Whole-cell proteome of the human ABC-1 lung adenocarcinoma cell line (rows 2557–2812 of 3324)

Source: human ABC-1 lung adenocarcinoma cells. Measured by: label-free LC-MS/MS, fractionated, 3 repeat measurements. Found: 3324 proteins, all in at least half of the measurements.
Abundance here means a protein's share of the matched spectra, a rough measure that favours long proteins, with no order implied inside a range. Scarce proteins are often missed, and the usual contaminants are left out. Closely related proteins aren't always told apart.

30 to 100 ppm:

| Gene name | Description |
| --- | --- |
| ABCF3 | ATP-binding cassette sub-family F member 3 |
| ABHD12 | Lysophosphatidylserine lipase ABHD12 |
| ADGRE5 | Adhesion G protein-coupled receptor E5 |
| AGPAT2 | 1-acyl-sn-glycerol-3-phosphate acyltransferase beta |
| AGTRAP | Type-1 angiotensin II receptor-associated protein |
| AKT1S1 | Proline-rich AKT1 substrate 1 |
| ALDH1B1 | Aldehyde dehydrogenase X, mitochondrial |
| ANKHD1 | Ankyrin repeat and KH domain-containing protein 1 |
| AP1M1 | AP-1 complex subunit mu-1 |
| APOD | Apolipoprotein D |
| ARL2BP | ADP-ribosylation factor-like protein 2-binding protein |
| ARL6IP1 | ADP-ribosylation factor-like protein 6-interacting protein 1 |
| ARL6IP4 | ADP-ribosylation factor-like protein 6-interacting protein 4 |
| ARMT1 | Damage-control phosphatase ARMT1 |
| ARPIN | Arpin |
| ASDURF | ASNSD1 upstream open reading frame protein |
| ASS1 | Argininosuccinate synthase |
| ATP5F1D | ATP synthase F(1) complex subunit delta, mitochondrial |
| ATP5MG | ATP synthase F(0) complex subunit g, mitochondrial |
| ATP5MK | ATP synthase F(0) complex subunit k, mitochondrial |
| ATP6V0A1 | V-type proton ATPase 116 kDa subunit a 1 |
| ATP6V0D1 | V-type proton ATPase subunit d 1 |
| BAG1 | BAG family molecular chaperone regulator 1 |
| BAK1 | Bcl-2 homologous antagonist/killer |
| BCAT2 | Branched-chain-amino-acid aminotransferase, mitochondrial |
| BDH1 | D-beta-hydroxybutyrate dehydrogenase, mitochondrial |
| BLOC1S2 | Biogenesis of lysosome-related organelles complex 1 subunit 2 |
| C12orf57 | Protein C10 |
| C1orf122 | Uncharacterized protein C1orf122 |
| C5orf24 | UPF0461 protein C5orf24 |
| CARM1 | Histone-arginine methyltransferase CARM1 |
| CASP4 | Caspase-4 |
| CBL | E3 ubiquitin-protein ligase CBL |
| CCN1 | CCN family member 1 |
| CCS | Copper chaperone for superoxide dismutase |
| CDC37L1 | Hsp90 co-chaperone Cdc37-like 1 |
| CDC73 | Parafibromin |
| CDK2 | Cyclin-dependent kinase 2 |
| CDK6 | Cyclin-dependent kinase 6 |
| CDKN2AIP | CDKN2A-interacting protein |
| CENPB | Major centromere autoantigen B |
| CENPF | Centromere protein F |
| CETN2 | Centrin-2 |
| CFDP1 | Craniofacial development protein 1 |
| CGNL1 | Cingulin-like protein 1 |
| CHMP1B | Charged multivesicular body protein 1b |
| COPRS | Coordinator of PRMT5 and differentiation stimulator |
| COX7A2L | Cytochrome c oxidase subunit 7A2-like, mitochondrial |
| CPSF6 | Cleavage and polyadenylation specificity factor subunit 6 |
| CRIP1 | Cysteine-rich protein 1 |
| CSNK2B | Casein kinase II subunit beta |
| CYP51A1 | Lanosterol 14-alpha demethylase |
| DAG1 | Dystroglycan 1 |
| DCAF1 | DDB1- and CUL4-associated factor 1 |
| DCAKD | Dephospho-CoA kinase domain-containing protein |
| DCTN4 | Dynactin subunit 4 |
| DHODH | Dihydroorotate dehydrogenase (quinone), mitochondrial |
| DHPS | Deoxyhypusine synthase |
| DNAJA1 | DnaJ homolog subfamily A member 1 |
| DNASE2 | Deoxyribonuclease-2-alpha |
| EBNA1BP2 | Probable rRNA-processing protein EBP2 |
| EIF4E2 | Eukaryotic translation initiation factor 4E type 2 |
| ERGIC3 | Endoplasmic reticulum-Golgi intermediate compartment protein 3 |
| EXOSC7 | Exosome complex component RRP42 |
| FAM114A2 | Protein FAM114A2 |
| FCHO2 | F-BAR domain only protein 2 |
| FHOD1 | FH1/FH2 domain-containing protein 1 |
| FKBP2 | Peptidyl-prolyl cis-trans isomerase FKBP2 |
| FMC1 | Protein FMC1 homolog |
| FNTA | Protein farnesyltransferase/geranylgeranyltransferase type-1 subunit alpha |
| FUCA2 | Plasma alpha-L-fucosidase |
| FXN | Frataxin, mitochondrial |
| FXR1 | RNA-binding protein FXR1 |
| GATAD2B | Transcriptional repressor p66-beta |
| GATD1 | Glutamine amidotransferase-like class 1 domain-containing protein 1 |
| GFER | FAD-linked sulfhydryl oxidase ALR |
| GINS3 | DNA replication complex GINS protein PSF3 |
| GIT1 | ARF GTPase-activating protein GIT1 |
| GLRX | Glutaredoxin-1 |
| GLRX5 | Glutaredoxin-related protein 5, mitochondrial |
| GNPTG | N-acetylglucosamine-1-phosphotransferase subunit gamma |
| GNS | N-acetylglucosamine-6-sulfatase |
| GOLT1B | Vesicle transport protein GOT1B |
| GSDMD | Gasdermin-D |
| GTPBP10 | GTP-binding protein 10 |
| H2AC7 | Histone H2A type 1-D |
| HACD2 | Very-long-chain (3R)-3-hydroxyacyl-CoA dehydratase 2 |
| HDDC3 | Guanosine-3',5'-bis(diphosphate) 3'-pyrophosphohydrolase MESH1 |
| HEXIM1 | Protein HEXIM1 |
| HINT2 | Adenosine 5'-monophosphoramidase HINT2 |
| HIP1 | Huntingtin-interacting protein 1 |
| INIP | SOSS complex subunit C |
| ISCA2 | Iron-sulfur cluster assembly 2 homolog, mitochondrial |
| ITCH | E3 ubiquitin-protein ligase Itchy homolog |
| ITGA6 | Integrin alpha-6 |
| JUNB | Transcription factor JunB |
| JUND | Transcription factor JunD |
| KIF13B | Kinesin-like protein KIF13B |
| KPNA5 | Importin subunit alpha-6 |
| KTI12 | Protein KTI12 homolog |
| L2HGDH | L-2-hydroxyglutarate dehydrogenase, mitochondrial |
| LAMTOR2 | Ragulator complex protein LAMTOR2 |
| LAMTOR3 | Ragulator complex protein LAMTOR3 |
| LEO1 | RNA polymerase-associated protein LEO1 |
| LMCD1 | LIM and cysteine-rich domains protein 1 |
| LRPAP1 | Alpha-2-macroglobulin receptor-associated protein |
| LRRFIP2 | Leucine-rich repeat flightless-interacting protein 2 |
| LSM14B | Protein LSM14 homolog B |
| LSM6 | U6 snRNA-associated Sm-like protein LSm6 |
| LSR | Lipolysis-stimulated lipoprotein receptor |
| LSS | Lanosterol synthase |
| MAFG | Transcription factor MafG |
| MAGEB2 | Melanoma-associated antigen B2 |
| MAP2K1 | Dual specificity mitogen-activated protein kinase kinase 1 |
| MAPKAPK3 | MAP kinase-activated protein kinase 3 |
| MED29 | Mediator of RNA polymerase II transcription subunit 29 |
| METAP1 | Methionine aminopeptidase 1 |
| METTL15 | 12S rRNA N(4)-cytidine methyltransferase METTL15 |
| MMGT1 | ER membrane protein complex subunit 5 |
| MMS19 | MMS19 nucleotide excision repair protein homolog |
| MPC2 | Mitochondrial pyruvate carrier 2 |
| MPDU1 | Mannose-P-dolichol utilization defect 1 protein |
| MRPL2 | Large ribosomal subunit protein uL2m |
| MRPL20 | Large ribosomal subunit protein bL20m |
| MRPL21 | Large ribosomal subunit protein bL21m |
| MRPL24 | Large ribosomal subunit protein uL24m |
| MRPL40 | Large ribosomal subunit protein mL40 |
| MRPS21 | Small ribosomal subunit protein bS21m |
| MRPS27 | Small ribosomal subunit protein mS27 |
| MRPS35 | Small ribosomal subunit protein mS35 |
| MTFR1 | Mitochondrial fission regulator 1 |
| MUC4 | Mucin-4 |
| NDUFA4 | Cytochrome c oxidase subunit NDUFA4 |
| NDUFAF4 | NADH dehydrogenase [ubiquinone] 1 alpha subcomplex assembly factor 4 |
| NDUFB11 | NADH dehydrogenase [ubiquinone] 1 beta subcomplex subunit 11, mitochondrial |
| NDUFS5 | NADH dehydrogenase [ubiquinone] iron-sulfur protein 5 |
| NFATC2IP | NFATC2-interacting protein |
| NFS1 | Cysteine desulfurase |
| NIP7 | 60S ribosome subunit biogenesis protein NIP7 homolog |
| NR2C2AP | Nuclear receptor 2C2-associated protein |
| NT5DC1 | 5'-nucleotidase domain-containing protein 1 |
| NUP43 | Nucleoporin Nup43 |
| NUP88 | Nuclear pore complex protein Nup88 |
| OAS3 | 2'-5'-oligoadenylate synthase 3 |
| PDHX | Pyruvate dehydrogenase protein X component, mitochondrial |
| PEG10 | Retrotransposon-derived protein PEG10 |
| PI4K2A | Phosphatidylinositol 4-kinase type 2-alpha |
| PITHD1 | PITH domain-containing protein 1 |
| PLAA | Phospholipase A-2-activating protein |
| PLCB3 | 1-phosphatidylinositol 4,5-bisphosphate phosphodiesterase beta-3 |
| PLEKHF2 | Pleckstrin homology domain-containing family F member 2 |
| POLR1E | DNA-directed RNA polymerase I subunit RPA49 |
| POLR2J3 | DNA-directed RNA polymerase II subunit RPB11-b2 |
| POLR2L | DNA-directed RNA polymerases I, II, and III subunit RPABC5 |
| POM121 | Nuclear envelope pore membrane protein POM 121 |
| PPP1R12B | Protein phosphatase 1 regulatory subunit 12B |
| PPP4R3A | Serine/threonine-protein phosphatase 4 regulatory subunit 3A |
| PPTC7 | Protein phosphatase PTC7 homolog |
| PRKACA | cAMP-dependent protein kinase catalytic subunit alpha |
| PRORP | Mitochondrial ribonuclease P catalytic subunit |
| PRRC2B | Protein PRRC2B |
| PRXL2A | Peroxiredoxin-like 2A |
| PSMG1 | Proteasome assembly chaperone 1 |
| PTPA | Serine/threonine-protein phosphatase 2A activator |
| PXMP2 | Peroxisomal membrane protein 2 |
| QNG1 | Queuosine 5'-phosphate N-glycosylase/hydrolase |
| QTRT1 | Queuine tRNA-ribosyltransferase catalytic subunit 1 |
| RAB19 | Ras-related protein Rab-19 |
| RAB4A | Ras-related protein Rab-4A |
| RBBP7 | Histone-binding protein RBBP7 |
| RBM3 | RNA-binding protein 3 |
| RBM47 | RNA-binding protein 47 |
| RDH14 | Retinol dehydrogenase 14 |
| REPS1 | RalBP1-associated Eps domain-containing protein 1 |
| RHOD | Rho-related GTP-binding protein RhoD |
| RLIG1 | RNA ligase 1 |
| RNASEH2C | Ribonuclease H2 subunit C |
| RP2 | Protein XRP2 |
| RPL27 | Large ribosomal subunit protein eL27 |
| RPS29 | Small ribosomal subunit protein uS14 |
| RPS6KA4 | Ribosomal protein S6 kinase alpha-4 |
| RRAGA | Ras-related GTP-binding protein A |
| RRP12 | RRP12-like protein |
| RRP15 | RRP15-like protein |
| RSL24D1 | Probable ribosome biogenesis protein RLP24 |
| RTF2 | Replication termination factor 2 |
| RTL8C | Retrotransposon Gag-like protein 8C |
| RYBP | RING1 and YY1-binding protein |
| SCAF4 | SR-related and CTD-associated factor 4 |
| SCAMP4 | Secretory carrier-associated membrane protein 4 |
| SDC4 | Syndecan-4 |
| SDCBP | Syntenin-1 |
| SEC24B | Protein transport protein Sec24B |
| SEPTIN8 | Septin-8 |
| SIGMAR1 | Sigma non-opioid intracellular receptor 1 |
| SIK3 | Serine/threonine-protein kinase SIK3 |
| SIKE1 | Suppressor of IKBKE 1 |
| SLC30A7 | Zinc transporter 7 |
| SLC35B2 | Adenosine 3'-phospho 5'-phosphosulfate transporter 1 |
| SMPDL3B | Acid sphingomyelinase-like phosphodiesterase 3b |
| SNRPGP15 | Putative small nuclear ribonucleoprotein G-like protein 15 |
| SNX12 | Sorting nexin-12 |
| SPTLC2 | Serine palmitoyltransferase 2 |
| STEEP1 | STING ER exit protein |
| STING1 | Stimulator of interferon genes protein |
| STXBP3 | Syntaxin-binding protein 3 |
| SUPT5H | Transcription elongation factor SPT5 |
| SVIP | Small VCP/p97-interacting protein |
| TAF9 | Transcription initiation factor TFIID subunit 9 |
| TANC2 | Protein TANC2 |
| TAP1 | Antigen peptide transporter 1 |
| TAP2 | Antigen peptide transporter 2 |
| TBC1D10A | TBC1 domain family member 10A |
| TBCD | Tubulin-specific chaperone D |
| TBCE | Tubulin-specific chaperone E |
| TCEAL1 | Transcription elongation factor A protein-like 1 |
| TCF20 | Transcription factor 20 |
| TFB2M | Dimethyladenosine transferase 2, mitochondrial |
| THOC7 | THO complex subunit 7 |
| TIA1 | Cytotoxic granule associated RNA binding protein TIA1 |
| TIMMDC1 | Complex I assembly factor TIMMDC1, mitochondrial |
| TMEM126B | Complex I assembly factor TMEM126B, mitochondrial |
| TMEM222 | Transmembrane protein 222 |
| TMEM70 | Transmembrane protein 70, mitochondrial |
| TNC | Tenascin |
| TOM1L2 | TOM1-like protein 2 |
| TOR1B | Torsin-1B |
| TOR4A | Torsin-4A |
| TPCN1 | Two pore channel protein 1 |
| TRAPPC2L | Trafficking protein particle complex subunit 2-like protein |
| TRIP13 | Pachytene checkpoint protein 2 homolog |
| TRIP4 | Activating signal cointegrator 1 |
| TSTD1 | Thiosulfate:glutathione sulfurtransferase |
| TUBA1A | Tubulin alpha-1A chain |
| TUBB2A | Tubulin beta-2A chain |
| TXNL4A | Thioredoxin-like protein 4A |
| UBE2R2 | Ubiquitin-conjugating enzyme E2 R2 |
| UBE2S | Ubiquitin-conjugating enzyme E2 S |
| UBLCP1 | Ubiquitin-like domain-containing CTD phosphatase 1 |
| UBTD1 | Ubiquitin domain-containing protein 1 |
| UNC119B | Protein unc-119 homolog B |
| UPP1 | Uridine phosphorylase 1 |
| UQCC1 | Ubiquinol-cytochrome c reductase complex assembly factor 1 |
| UQCC2 | Ubiquinol-cytochrome c reductase complex assembly factor 2 |
| UQCRQ | Cytochrome b-c1 complex subunit 8 |
| URI1 | Unconventional prefoldin RPB5 interactor 1 |
| USP17L1 | Ubiquitin carboxyl-terminal hydrolase 17-like protein 1 |
| VSIG2 | V-set and immunoglobulin domain-containing protein 2 |
| VSTM2L | V-set and transmembrane domain-containing protein 2-like protein |
| WDR45B | WD repeat domain phosphoinositide-interacting protein 3 |
| WDR81 | WD repeat-containing protein 81 |
| XPNPEP3 | Xaa-Pro aminopeptidase 3 |
| XPOT | Exportin-T |
| YIF1A | Protein YIF1A |
| ZBTB8OS | Protein archease |
| ZGPAT | Zinc finger CCCH-type with G patch domain-containing protein |